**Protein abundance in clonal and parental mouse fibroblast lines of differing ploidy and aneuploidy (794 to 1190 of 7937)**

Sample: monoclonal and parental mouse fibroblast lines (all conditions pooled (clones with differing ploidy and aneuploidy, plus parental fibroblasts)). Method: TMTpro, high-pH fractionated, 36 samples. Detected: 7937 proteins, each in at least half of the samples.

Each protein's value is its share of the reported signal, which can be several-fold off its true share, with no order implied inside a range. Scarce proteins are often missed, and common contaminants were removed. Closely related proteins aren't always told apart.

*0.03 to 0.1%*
- Akr1b1
- Anpep
- Bgn
- Blmh
- Csrp2
- Dkc1
- Eif3f
- Flot1
- Gbf1
- Idh3b
- Itsn1
- Lman2
- Myo5a
- Ola1
- Prdx2
- Prkca
- Prpf40a
- Rab10
- Rangap1
- Snx5
- Ufl1
- Uggt2

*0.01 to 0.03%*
- Aacs
- Abcf1
- Acaa1a
- Acads
- Acadsb
- Acbd3
- aco1
- Acot2
- Acsf2
- Actr1a
- Adk
- Aebp1
- Agl
- Ago2
- Ahsa1
- Aimp1
- Ak3
- Aldh7a1
- Aldh9a1
- Ampd2
- Ankfy1
- Ano6
- Anxa11
- Apool
- Arf3
- Arf5
- Arfgap3
- Arhgap1
- Arhgef1
- Arpc4
- Arpc5
- Asah1
- Ascc3
- Atad3a
- Atp13a1
- Atp6v0d1
- Atp6v1e1
- Atxn2l
- Bag3
- Bag6
- Bclaf1
- Bin1
- Birc6
- Bzw2
- C1qbp
- Capns1
- Cask
- Cavin3
- Cbx3
- Ccar1
- Ccar2
- Ccdc47
- Ccdc93
- Cdc42
- Cdc5l
- Cdk1
- Chchd3
- Clasp1
- Clint1
- Clip1
- Clip2
- Clta
- Cluh
- Cnn3
- Cops4
- Cox5a
- Cox5b-ps
- Cox6b1
- Cpne1
- Cpt2
- Crabp1
- Csnk2a1
- Csrp1
- Ctbp1
- Ctsz
- Cul1
- Cul5
- Cycs
- Cyp51a1
- Dclk1
- Ddx23
- Ddx50
- Ddx6
- Decr1
- Dek
- Dlst
- Dnaja1
- Dnaja2
- Dnajb11
- Dnajc3
- Dnmt1
- Ehd4
- Eif2a
- Eif3g
- Eif3j1
- Elp1
- Emc1
- Erbin
- Erlin2
- Ero1a
- Etfdh
- Ezr
- Fat1
- Fbln2
- Fech
- Fhod1
- Fmr1
- Fndc3b
- Gas2
- Glo1
- Glod4
- Glrx3
- Gls
- Gm20431
- Gnb2
- Golga2
- Golga5
- Gpx7
- Grn
- Gstm1
- Gstp1
- Gtpbp4
- Gusb
- H6pd
- Hcfc1
- Hdac1
- Hdgf
- Hdgfl2
- Hgs
- Hmgb2
- Hmox2
- Hnrnpa0
- Hnrnpul1
- Hook3
- Hpcal1
- Hsd17b11
- Hsd17b12
- Ifi204
- Igf2bp2
- Igf2bp3
- Ilf2
- Inf2
- Ipo4
- Ipo7
- Itga11
- Itpr1
- Ivd
- J3QMG3, Voltage-dependent anion-selective channel protein 3
- Jak1
- Klc1
- Lamb2
- Lamp1
- Larp7
- Lbr
- Lims1
- Lmod1
- Lox
- Lpp
- Lrrfip1
- Luzp1
- Macroh2a1
- Macroh2a2
- Magoh
- Map1s
- Map2k1
- Mapk1
- Mat2a
- Mcm5
- Mcm7
- Mcu
- Mdn1
- Me1
- Me2
- Mfge8
- Mia2
- mKIAA0617
- Mlec
- Mogs
- Mov10
- Mta1
- Mta2
- Mtap
- Mtarc2
- Mtdh
- Myef2
- Myo18a
- Naca
- Naga
- Naglu
- Nans
- Napa
- Nasp
- Nat10
- Nbas
- Ncapd2
- Ncln
- Ndufa9
- Ndufs2
- Nexn
- Nln
- Nmt1
- Nolc1
- Nop2
- Npc2
- Nploc4
- Nrdc
- Nsfl1c
- Nucb2
- Nup107
- Obsl1
- Ogt
- Osbp
- Otub1
- P3h4
- Pafah1b1
- Pak2
- Palm
- Park7
- Pbxip1
- Pcbp2
- Pcca
- Pcolce
- Pdcd11
- Pdk3
- Pebp1
- Pfas
- Pgrmc1
- Phldb1
- Picalm
- Pitpna
- Pitpnb
- Plaa
- Plbd2
- Plcb3
- Plin3
- Plxna1
- Pmpca
- Pnn
- Pofut2
- Polr2b
- Ppa1
- Ppic
- Ppp1cb
- Ppp1r18
- Ppp1r7
- Ppp2cb
- Ppp2r5d
- Prdx4
- Prdx6
- Prkar1a
- Prpf19
- Prrc1
- Psip1
- Psma3
- Psma5
- Psmb2
- Psmb5
- Psmd4
- Ptcd3
- Ptges3
- Ptpn11
- Ptpn23
- Pycr2
- Q3USY4, RNA-binding protein FUS
- Rab1b
- Rab3gap2
- Rab6a
- Rab8a
- Rac1
- Rad23b
- Rad50
- Rai14
- Rasa3
- Rasa4
- Rbbp7
- Rbm39
- Rcc2
- Rcn2
- Reep5
- Rexo2
- Rpl14
- Rpl27a
- Rpl29
- Rpl35
- Rpl35a
- Rpl36a
- Rplp1
- Rps12
- rps14
- Rps21
- Rps24
- Rps25
- Rps6ka3
- Rrm1
- Rsl1d1
- Rsu1
- S100a11
- Sae1
- Sar1a
- Sart3
- Sbds
- Sec13
- Sec61a1
- Sec63
- Sfxn3
- Sh3gl1
- Sh3kbp1
- Slc25a1
- Slk
- Slmap
- Smarcc1
- Smc4
- Snrpa
- Snrpd2
- Sntb2
- Snw1
- Snx3
- Snx4
- Snx9
- Sod1
- Sorbs1
- Sorcs2
- Specc1l
- Spr
- Srp68
- Srp72
- Srprb
- Srsf7
- Ssr1
- Stag1
- Steap3
- Strap
- Stub1
- Sugt1
- Sun1
- Supt5h
- Tcerg1
- Tfam
- Thbs2
- Tial1
- Timm44
- Tm9sf2
- Tm9sf3
- Tmed2
- Tmem214
- Tmtc3
- Tmx3
- Tns3
- Top2a
- Tor1aip1
- Tpd52l2
- Trip12
- Trnt1
- Txlna
- Txnrd1
- U2af2
- U2surp
- Uap1l1
- Uba6
- Ubap2l
- Ube2n
- Uqcrb
- Uqcrfs1
- Usp14
- Usp7
- Utp20
- Vapb
- Vps13c
- Vps4b
- Vwa8
- Wars1
- Washc5
- Xpo5
- Ybx1
- Zmpste24